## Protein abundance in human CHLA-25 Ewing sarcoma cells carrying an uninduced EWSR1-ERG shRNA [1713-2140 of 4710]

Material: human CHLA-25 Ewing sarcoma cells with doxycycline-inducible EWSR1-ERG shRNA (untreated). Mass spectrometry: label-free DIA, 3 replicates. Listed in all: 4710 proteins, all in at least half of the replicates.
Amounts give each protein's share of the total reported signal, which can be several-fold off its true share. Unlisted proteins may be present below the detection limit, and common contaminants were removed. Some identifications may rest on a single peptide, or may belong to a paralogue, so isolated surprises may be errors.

gene	name	abundance (ppm)
OPLAH	5-oxoprolinase	65
HINT1	Adenosine 5'-monophosphoramidase HINT1	64
INTS2	Integrator complex subunit 2	64
GTPBP2	GTP-binding protein 2	64
MAP2K2	Dual specificity mitogen-activated protein kinase kinase 2	64
IDH3A	Isocitrate dehydrogenase [NAD] subunit alpha, mitochondrial	64
CDH11	Cadherin-11	64
SHROOM3	Protein Shroom3	64
CPSF3	Cleavage and polyadenylation specificity factor subunit 3	64
CRK	Adapter molecule crk	64
WDR82	WD repeat-containing protein 82	64
RRP1	Ribosomal RNA processing protein 1 homolog A	64
HKDC1	Hexokinase HKDC1	64
PITHD1	PITH domain-containing protein 1	64
VPS4A	Vacuolar protein sorting-associated protein 4A	64
CARHSP1	Calcium-regulated heat-stable protein 1	64
MIER1	Mesoderm induction early response protein 1	64
FOCAD	Focadhesin	63
HSPBP1	Hsp70-binding protein 1	63
ZC3HAV1	Zinc finger CCCH-type antiviral protein 1	63
ELOB	Elongin-B	63
NOP14	Nucleolar protein 14	63
STUB1	E3 ubiquitin-protein ligase CHIP	63
TRNT1	CCA tRNA nucleotidyltransferase 1, mitochondrial	63
POP1	Ribonucleases P/MRP protein subunit POP1	63
ATRX	Transcriptional regulator ATRX	63
ABCD3	ATP-binding cassette sub-family D member 3	63
SRP54	Signal recognition particle subunit SRP54	63
AK1	Adenylate kinase isoenzyme 1	63
SLC1A4	Neutral amino acid transporter A	63
FMNL1	Formin-like protein 1	63
HMGN1	Non-histone chromosomal protein HMG-14	63
GGCT	Gamma-glutamylcyclotransferase	63
TOMM70	Mitochondrial import receptor subunit TOM70	63
CHCHD1	Small ribosomal subunit protein mS37	63
MOV10	Helicase MOV-10	62
NT5C	5'(3')-deoxyribonucleotidase, cytosolic type	62
RABGGTB	Geranylgeranyl transferase type-2 subunit beta	62
USP10	Ubiquitin carboxyl-terminal hydrolase 10	62
MTHFD1L	Monofunctional C1-tetrahydrofolate synthase, mitochondrial	62
SPCS2	Signal peptidase complex subunit 2	62
EEA1	Early endosome antigen 1	62
RABEP1	Rab GTPase-binding effector protein 1	62
CHAMP1	Chromosome alignment-maintaining phosphoprotein 1	62
MAST4	Microtubule-associated serine/threonine-protein kinase 4	62
GTF2F1	General transcription factor IIF subunit 1	62
CDV3	Protein CDV3 homolog	62
NCAPG	Condensin complex subunit 3	62
RFC2	Replication factor C subunit 2	62
AIDA	Axin interactor, dorsalization-associated protein	62
SH3GL1	Endophilin-A2	62
YRDC	Threonylcarbamoyl-AMP synthase	62
GNE	Bifunctional UDP-N-acetylglucosamine 2-epimerase/N-acetylmannosamine kinase	62
ILK	Scaffold protein ILK	62
M6PR	Cation-dependent mannose-6-phosphate receptor	62
ITGB6	Integrin beta-6	62
TUBB4A	Tubulin beta-4A chain	62
PAIP1	Polyadenylate-binding protein-interacting protein 1	62
SIN3A	Paired amphipathic helix protein Sin3a	61
SRI	Sorcin	61
SLFN11	Schlafen family member 11	61
LARP4B	La-related protein 4B	61
TSPAN5	Tetraspanin-5	61
ZNF638	Zinc finger protein 638	61
WASHC5	WASH complex subunit 5	61
ANK2	Ankyrin-2	61
DHX37	Probable ATP-dependent RNA helicase DHX37	61
CFDP1	Craniofacial development protein 1	61
LZIC	Protein LZIC	61
NAA25	N-alpha-acetyltransferase 25, NatB auxiliary subunit	61
AGTRAP	Type-1 angiotensin II receptor-associated protein	60
CHERP	Calcium homeostasis endoplasmic reticulum protein	60
NDUFS3	NADH dehydrogenase [ubiquinone] iron-sulfur protein 3, mitochondrial	60
NQO1	NAD(P)H dehydrogenase [quinone] 1	60
FBLL1	RNA 2'-O-methyltransferase FBLL1	60
EPS15L1	Epidermal growth factor receptor substrate 15-like 1	60
DNPH1	5-hydroxymethyl-dUMP N-hydrolase	60
ARF6	ADP-ribosylation factor 6	60
PRPSAP2	Phosphoribosyl pyrophosphate synthase-associated protein 2	60
LSM14A	Protein LSM14 homolog A	60
PEF1	Peflin	60
EXOSC10	Exosome complex component 10	60
DPM1	Dolichol-phosphate mannosyltransferase subunit 1	60
BCS1L	Mitochondrial chaperone BCS1	60
CSTF1	Cleavage stimulation factor subunit 1	60
PRPF31	U4/U6 small nuclear ribonucleoprotein Prp31	60
DAD1	Dolichyl-diphosphooligosaccharide--protein glycosyltransferase subunit DAD1	60
RPL37A	Large ribosomal subunit protein eL43	59
DMBT1	Scavenger receptor cysteine-rich domain-containing protein DMBT1	59
DCTN4	Dynactin subunit 4	59
WDR45	WD repeat domain phosphoinositide-interacting protein 4	59
RPS28	Small ribosomal subunit protein eS28	59
PLCG2	1-phosphatidylinositol 4,5-bisphosphate phosphodiesterase gamma-2	59
SEPTIN6	Septin-6	59
RBM26	RNA-binding protein 26	59
NUP153	Nuclear pore complex protein Nup153	59
CTNNBL1	Beta-catenin-like protein 1	59
TOMM20	Mitochondrial import receptor subunit TOM20 homolog	59
HTATSF1	17S U2 SnRNP complex component HTATSF1	59
PI4KA	Phosphatidylinositol 4-kinase alpha	58
GTF3C3	General transcription factor 3C polypeptide 3	58
PPP1CC	Serine/threonine-protein phosphatase PP1-gamma catalytic subunit	58
GYS1	Glycogen [starch] synthase, muscle	58
MRPS2	Small ribosomal subunit protein uS2m	58
CRYZ	Quinone oxidoreductase	58
PELP1	Proline-, glutamic acid- and leucine-rich protein 1	58
ZW10	Centromere/kinetochore protein zw10 homolog	58
ERAP1	Endoplasmic reticulum aminopeptidase 1	58
ANKHD1	Ankyrin repeat and KH domain-containing protein 1	58
ILVBL	2-hydroxyacyl-CoA lyase 2	58
JAK1	Tyrosine-protein kinase JAK1	58
GSTT1	Glutathione S-transferase theta-1	58
WDR5	WD repeat-containing protein 5	58
SLC25A22	Mitochondrial glutamate carrier 1	58
PHKA2	Phosphorylase b kinase regulatory subunit alpha, liver isoform	58
CASP7	Caspase-7	58
PPT1	Palmitoyl-protein thioesterase 1	58
MACROD1	ADP-ribose glycohydrolase MACROD1	58
FTSJ3	pre-rRNA 2'-O-ribose RNA methyltransferase FTSJ3	58
USP24	Ubiquitin carboxyl-terminal hydrolase 24	58
PPP6R1	Serine/threonine-protein phosphatase 6 regulatory subunit 1	58
GPHN	Gephyrin	58
CDK16	Cyclin-dependent kinase 16	58
GRIPAP1	GRIP1-associated protein 1	58
TIMM50	Mitochondrial import inner membrane translocase subunit TIM50	58
SPTBN5	Spectrin beta chain, non-erythrocytic 5	58
TSG101	Tumor susceptibility gene 101 protein	58
ERF	ETS domain-containing transcription factor ERF	58
FLOT1	Flotillin-1	58
SLC25A1	Tricarboxylate transport protein, mitochondrial	58
DDI2	Protein DDI1 homolog 2	58
GOLGB1	Golgin subfamily B member 1	58
MBOAT7	Membrane-bound acylglycerophosphatidylinositol O-acyltransferase MBOAT7	57
RAB5B	Ras-related protein Rab-5B	57
CPT2	Carnitine O-palmitoyltransferase 2, mitochondrial	57
UBXN6	UBX domain-containing protein 6	57
ACTN2	Alpha-actinin-2	57
TRMT112	Multifunctional methyltransferase subunit TRM112-like protein	57
FBXO22	F-box only protein 22	57
CWF19L1	CWF19-like protein 1	57
NCOA6	Nuclear receptor coactivator 6	57
SNRPB2	U2 small nuclear ribonucleoprotein B''	57
RASGRP4	RAS guanyl-releasing protein 4	57
KIF1B	Kinesin-like protein KIF1B	57
LSM2	U6 snRNA-associated Sm-like protein LSm2	56
TCEA1	Transcription elongation factor A protein 1	56
ADNP	Activity-dependent neuroprotector homeobox protein	56
USP8	Ubiquitin carboxyl-terminal hydrolase 8	56
POLDIP2	Polymerase delta-interacting protein 2	56
ACAD9	Complex I assembly factor ACAD9, mitochondrial	56
LANCL1	Glutathione S-transferase LANCL1	56
FLAD1	FAD synthase	56
CTBP1	C-terminal-binding protein 1	56
DERA	Deoxyribose-phosphate aldolase	56
GGH	Gamma-glutamyl hydrolase	56
HBS1L	HBS1-like protein	56
JCAD	Junctional cadherin 5-associated protein	56
RFC4	Replication factor C subunit 4	56
VPS36	Vacuolar protein-sorting-associated protein 36	55
CDK5RAP3	CDK5 regulatory subunit-associated protein 3	55
PIN4	Peptidyl-prolyl cis-trans isomerase NIMA-interacting 4	55
CPSF2	Cleavage and polyadenylation specificity factor subunit 2	55
SMARCE1	SWI/SNF-related matrix-associated actin-dependent regulator of chromatin subfamily E member 1	55
PPRC1	Peroxisome proliferator-activated receptor gamma coactivator-related protein 1	55
PEPD	Xaa-Pro dipeptidase	55
SEPTIN11	Septin-11	55
SCP2	Sterol carrier protein 2	55
GRWD1	Glutamate-rich WD repeat-containing protein 1	55
MAK16	Protein MAK16 homolog	55
APP	Amyloid-beta precursor protein	55
RBMX	RNA-binding motif protein, X chromosome	55
EXOSC6	Exosome complex component MTR3	55
INA	Alpha-internexin	55
TM9SF4	Transmembrane 9 superfamily member 4	55
NOB1	RNA-binding protein NOB1	55
PDAP1	28 kDa heat- and acid-stable phosphoprotein	55
PPP6R2	Serine/threonine-protein phosphatase 6 regulatory subunit 2	55
PPFIA1	Liprin-alpha-1	55
TMEM109	Voltage-gated monoatomic cation channel TMEM109	55
EDC3	Enhancer of mRNA-decapping protein 3	55
AFDN	Afadin	55
CSTF3	Cleavage stimulation factor subunit 3	55
CROCC	Rootletin	55
GAPVD1	GTPase-activating protein and VPS9 domain-containing protein 1	55
ACOX1	Peroxisomal acyl-coenzyme A oxidase 1	55
TPM1	Tropomyosin alpha-1 chain	54
CLPP	ATP-dependent Clp protease proteolytic subunit, mitochondrial	54
OCIAD2	OCIA domain-containing protein 2	54
RENBP	N-acylglucosamine 2-epimerase	54
MED4	Mediator of RNA polymerase II transcription subunit 4	54
APPL1	DCC-interacting protein 13-alpha	54
OSBP2	Oxysterol-binding protein 2	54
HTT	Huntingtin	54
DOCK10	Dedicator of cytokinesis protein 10	54
NELFB	Negative elongation factor B	54
AAAS	Aladin	54
CWC25	Pre-mRNA-splicing factor CWC25 homolog	54
LAS1L	Ribosomal biogenesis protein LAS1L	54
GAR1	H/ACA ribonucleoprotein complex subunit 1	54
DDX27	Probable ATP-dependent RNA helicase DDX27	54
OPA1	Dynamin-like GTPase OPA1, mitochondrial	54
SWAP70	Switch-associated protein 70	53
LRBA	Lipopolysaccharide-responsive and beige-like anchor protein	53
GABPA	GA-binding protein alpha chain	53
GNL3	Guanine nucleotide-binding protein-like 3	53
NDUFB11	NADH dehydrogenase [ubiquinone] 1 beta subcomplex subunit 11, mitochondrial	53
PRTFDC1	Phosphoribosyltransferase domain-containing protein 1	53
TRIM23	E3 ubiquitin-protein ligase TRIM23	53
ZFR	Zinc finger RNA-binding protein	53
NDRG3	Protein NDRG3	53
TRA2A	Transformer-2 protein homolog alpha	53
BID	BH3-interacting domain death agonist	53
DNM2	Dynamin-2	53
SEC61A1	Protein transport protein Sec61 subunit alpha isoform 1	53
MVD	Diphosphomevalonate decarboxylase	53
NHP2	H/ACA ribonucleoprotein complex subunit 2	53
ITPR2	Inositol 1,4,5-trisphosphate-gated calcium channel ITPR2	53
KHDRBS3	KH domain-containing, RNA-binding, signal transduction-associated protein 3	53
PRRC1	Protein PRRC1	53
RIF1	Telomere-associated protein RIF1	53
ZNF512	Zinc finger protein 512	53
DHX40	Probable ATP-dependent RNA helicase DHX40	53
SPTLC1	Serine palmitoyltransferase 1	53
PPP2R5D	Serine/threonine-protein phosphatase 2A 56 kDa regulatory subunit delta isoform	53
F9	Coagulation factor IX	52
CUL5	Cullin-5	52
PDCD6	Programmed cell death protein 6	52
ZC3H11A	Zinc finger CCCH domain-containing protein 11A	52
PPP6C	Serine/threonine-protein phosphatase 6 catalytic subunit	52
LAMB1	Laminin subunit beta-1	52
ATP6V1C1	V-type proton ATPase subunit C 1	52
ADCK2	Uncharacterized aarF domain-containing protein kinase 2	52
NDUFA9	NADH dehydrogenase [ubiquinone] 1 alpha subcomplex subunit 9, mitochondrial	52
NUP43	Nucleoporin Nup43	52
DLG1	Disks large homolog 1	52
TIAL1	Nucleolysin TIAR	52
PTK2B	Protein-tyrosine kinase 2-beta	52
GTF2F2	General transcription factor IIF subunit 2	52
RABGAP1	Rab GTPase-activating protein 1	52
ABCB11	Bile salt export pump	52
ARHGAP35	Rho GTPase-activating protein 35	52
VIRMA	Protein virilizer homolog	52
RPS27A	Ubiquitin-ribosomal protein eS31 fusion protein	52
ARMCX3	Armadillo repeat-containing X-linked protein 3	52
NCAM2	Neural cell adhesion molecule 2	52
BMS1	Ribosome biogenesis protein BMS1 homolog	52
CTH	Cystathionine gamma-lyase	51
ELAC2	Zinc phosphodiesterase ELAC protein 2	51
ZNF766	Zinc finger protein 766	51
PRIM2	DNA primase large subunit	51
DNAJC13	DnaJ homolog subfamily C member 13	51
SF3B6	Splicing factor 3B subunit 6	51
C11orf98	Uncharacterized protein C11orf98	51
ERLIN1	Erlin-1	51
OR1M1	Olfactory receptor 1M1	51
HIBCH	3-hydroxyisobutyryl-CoA hydrolase, mitochondrial	51
NUDT2	Bis(5'-nucleosyl)-tetraphosphatase [asymmetrical]	51
SKIC3	Superkiller complex protein 3	51
EXOSC8	Exosome complex component RRP43	51
ITGA7	Integrin alpha-7	51
OGFR	Opioid growth factor receptor	51
DIDO1	Death-inducer obliterator 1	51
PCNP	PEST proteolytic signal-containing nuclear protein	51
ATP11C	Phospholipid-transporting ATPase IG	51
TMEM33	Transmembrane protein 33	51
NUDT1	Oxidized purine nucleoside triphosphate hydrolase	51
ANKFY1	Rabankyrin-5	51
PPIH	Peptidyl-prolyl cis-trans isomerase H	51
PBRM1	Protein polybromo-1	51
SYN1	Synapsin-1	51
RPF2	Ribosome production factor 2 homolog	51
POFUT1	GDP-fucose protein O-fucosyltransferase 1	51
EIF2B4	Translation initiation factor eIF2B subunit delta	51
MTMR6	Phosphatidylinositol-3,5-bisphosphate 3-phosphatase MTMR6	51
HSPA6	Heat shock 70 kDa protein 6	50
CISD1	CDGSH iron-sulfur domain-containing protein 1	50
PPP4R3A	Serine/threonine-protein phosphatase 4 regulatory subunit 3A	50
TRIP11	Thyroid receptor-interacting protein 11	50
METAP1	Methionine aminopeptidase 1	50
AQR	RNA helicase aquarius	50
RPA3	Replication protein A 14 kDa subunit	50
SCAF4	SR-related and CTD-associated factor 4	50
NUP160	Nuclear pore complex protein Nup160	50
LGALS9	Galectin-9	50
CDS2	Phosphatidate cytidylyltransferase 2	50
MGAT2	Alpha-1,6-mannosyl-glycoprotein 2-beta-N-acetylglucosaminyltransferase	50
PABPC4	Polyadenylate-binding protein 4	50
PCK2	Phosphoenolpyruvate carboxykinase [GTP], mitochondrial	50
SLC25A24	Mitochondrial adenyl nucleotide antiporter SLC25A24	50
KPNA1	Importin subunit alpha-5	50
PCYOX1	Prenylcysteine oxidase 1	50
PNPT1	Polyribonucleotide nucleotidyltransferase 1, mitochondrial	50
SYAP1	Synapse-associated protein 1	49
NUP214	Nuclear pore complex protein Nup214	49
RBBP5	Retinoblastoma-binding protein 5	49
CARM1	Histone-arginine methyltransferase CARM1	49
HEATR1	HEAT repeat-containing protein 1	49
TMED2	Transmembrane emp24 domain-containing protein 2	49
PICALM	Phosphatidylinositol-binding clathrin assembly protein	49
CCDC88A	Girdin	49
PFDN2	Prefoldin subunit 2	49
COPS5	COP9 signalosome complex subunit 5	49
BPI	Bactericidal permeability-increasing protein	49
PSMF1	Proteasome inhibitor PI31 subunit	49
UBR5	E3 ubiquitin-protein ligase UBR5	49
LRRK2	Leucine-rich repeat serine/threonine-protein kinase 2	49
AS3MT	Arsenite methyltransferase	49
MT-CO2	Cytochrome c oxidase subunit 2	49
SDAD1	Protein SDA1 homolog	49
CORO7	Coronin-7	49
HEXIM1	Protein HEXIM1	49
EXOSC9	Exosome complex component RRP45	48
GPKOW	G-patch domain and KOW motifs-containing protein	48
CLASP1	CLIP-associating protein 1	48
DNPEP	Aspartyl aminopeptidase	48
CSTF2	Cleavage stimulation factor subunit 2	48
GNPDA1	Glucosamine-6-phosphate deaminase 1	48
PRPF4	U4/U6 small nuclear ribonucleoprotein Prp4	48
ZPR1	Zinc finger protein ZPR1	48
POLD2	DNA polymerase delta subunit 2	48
MICOS13	MICOS complex subunit MIC13	48
ENAH	Protein enabled homolog	48
SEC23A	Protein transport protein Sec23A	48
RPRD1B	Regulation of nuclear pre-mRNA domain-containing protein 1B	48
MMS19	MMS19 nucleotide excision repair protein homolog	48
MPDU1	Mannose-P-dolichol utilization defect 1 protein	48
YTHDF2	YTH domain-containing family protein 2	48
DARS2	Aspartate--tRNA ligase, mitochondrial	48
QTRT1	Queuine tRNA-ribosyltransferase catalytic subunit 1	48
QKI	KH domain-containing RNA-binding protein QKI	48
WDR36	WD repeat-containing protein 36	48
STXBP1	Syntaxin-binding protein 1	48
NUCB1	Nucleobindin-1	48
ADD3	Gamma-adducin	48
UPF2	Regulator of nonsense transcripts 2	48
YARS2	Tyrosine--tRNA ligase, mitochondrial	48
BCL11B	B-cell lymphoma/leukemia 11B	48
GLUD1	Glutamate dehydrogenase 1, mitochondrial	48
UACA	Uveal autoantigen with coiled-coil domains and ankyrin repeats	47
PHF6	PHD finger protein 6	47
NOSIP	Nitric oxide synthase-interacting protein	47
ZMYM2	Zinc finger MYM-type protein 2	47
PEG10	Retrotransposon-derived protein PEG10	47
ADISSP	Adipose-secreted signaling protein	47
ADPRS	ADP-ribosylhydrolase ARH3	47
MAP2K6	Dual specificity mitogen-activated protein kinase kinase 6	47
MFF	Mitochondrial fission factor	47
STX11	Syntaxin-11	47
MRPL37	Large ribosomal subunit protein mL37	47
ASMTL	Probable bifunctional dTTP/UTP pyrophosphatase/methyltransferase protein	47
ARL6IP4	ADP-ribosylation factor-like protein 6-interacting protein 4	47
OCIAD1	OCIA domain-containing protein 1	47
GORASP2	Golgi reassembly-stacking protein 2	47
WBP11	WW domain-binding protein 11	47
PFDN5	Prefoldin subunit 5	47
TLE3	Transducin-like enhancer protein 3	47
COG6	Conserved oligomeric Golgi complex subunit 6	47
ZNF277	Zinc finger protein 277	47
CFL2	Cofilin-2	47
PTPN23	Tyrosine-protein phosphatase non-receptor type 23	47
NIPSNAP2	Protein NipSnap homolog 2	47
AHCYL1	S-adenosylhomocysteine hydrolase-like protein 1	47
NDUFS1	NADH-ubiquinone oxidoreductase 75 kDa subunit, mitochondrial	47
DNAJC11	DnaJ homolog subfamily C member 11	46
FIG4	Polyphosphoinositide phosphatase	46
UBE2C	Ubiquitin-conjugating enzyme E2 C	46
LAMTOR1	Ragulator complex protein LAMTOR1	46
H2AC21	Histone H2A type 2-B	46
MRPL4	Large ribosomal subunit protein uL4m	46
GMPR2	GMP reductase 2	46
PRAF2	PRA1 family protein 2	46
DIP2B	Disco-interacting protein 2 homolog B	46
DENR	Density-regulated protein	46
RBM4	RNA-binding protein 4	46
MYDGF	Myeloid-derived growth factor	46
ATP5PD	ATP synthase peripheral stalk subunit d, mitochondrial	46
PAF1	RNA polymerase II-associated factor 1 homolog	46
P3H1	Prolyl 3-hydroxylase 1	46
EFHD2	EF-hand domain-containing protein D2	46
CNN2	Calponin-2	46
NDUFAB1	Acyl carrier protein, mitochondrial	46
SEH1L	Nucleoporin SEH1	46
LYAR	Cell growth-regulating nucleolar protein	46
ATG3	Ubiquitin-like-conjugating enzyme ATG3	46
LSM4	U6 snRNA-associated Sm-like protein LSm4	46
WDFY1	WD repeat and FYVE domain-containing protein 1	46
COPS6	COP9 signalosome complex subunit 6	46
IMPDH1	Inosine-5'-monophosphate dehydrogenase 1	46
ZFYVE16	Zinc finger FYVE domain-containing protein 16	46
THOC6	THO complex subunit 6	46
RPL26	Large ribosomal subunit protein uL24	46
ADAM15	Disintegrin and metalloproteinase domain-containing protein 15	46
SNW1	SNW domain-containing protein 1	46
RNF40	E3 ubiquitin-protein ligase BRE1B	46
PYM1	Partner of Y14 and mago	45
MMUT	Methylmalonyl-CoA mutase, mitochondrial	45
PRND	Prion-like protein doppel	45
H1-10	Histone H1.10	45
UBE2T	Ubiquitin-conjugating enzyme E2 T	45
PLP2	Proteolipid protein 2	45
MAP3K21	Mitogen-activated protein kinase kinase kinase 21	45
RPL7L1	Ribosomal protein uL30-like	45
MRPL11	Large ribosomal subunit protein uL11m	45
MVP	Major vault protein	45
RBM17	Splicing factor 45	45
CUL4A	Cullin-4A	45
NHLRC2	NHL repeat-containing protein 2	45
RRP1B	Ribosomal RNA processing protein 1 homolog B	45
UBE4A	Ubiquitin conjugation factor E4 A	45
SNRPF	Small nuclear ribonucleoprotein F	45
MRPL2	Large ribosomal subunit protein uL2m	45
TERF2IP	Telomeric repeat-binding factor 2-interacting protein 1	45
ZRANB2	Zinc finger Ran-binding domain-containing protein 2	45
DHX38	Pre-mRNA-splicing factor ATP-dependent RNA helicase PRP16	45
PLRG1	Pleiotropic regulator 1	45
PNO1	RNA-binding protein PNO1	45
ARIH1	E3 ubiquitin-protein ligase ARIH1	45
RABEP2	Rab GTPase-binding effector protein 2	45
CKAP2	Cytoskeleton-associated protein 2	44
ARPC5L	Actin-related protein 2/3 complex subunit 5-like protein	44
THOC1	THO complex subunit 1	44
AASDHPPT	L-aminoadipate-semialdehyde dehydrogenase-phosphopantetheinyl transferase	44
LSM7	U6 snRNA-associated Sm-like protein LSm7	44
BAZ2A	Bromodomain adjacent to zinc finger domain protein 2A	44
CAB39	Calcium-binding protein 39	44
RAB5A	Ras-related protein Rab-5A	44
HMBS	Porphobilinogen deaminase	44
LIMA1	LIM domain and actin-binding protein 1	44